# Large ribosomal subunit protein eL20 (rpl18a) in Methanococcus maripaludis

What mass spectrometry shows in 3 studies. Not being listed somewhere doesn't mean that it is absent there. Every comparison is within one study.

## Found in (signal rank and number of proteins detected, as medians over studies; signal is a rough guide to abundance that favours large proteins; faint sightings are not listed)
* cultured cells (Methanococcus maripaludis with Desulfovibrio vulgaris): #230 of 3000 (1 study)
* cultured cells: #190 of 730 (3 studies, 49 to 260)

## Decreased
* HR2 coculture sample 1000 vs ancestral coculture — syntrophic coculture of Methanococcus maripaludis and Desulfovibrio vulgaris — 1.5-fold (n=5)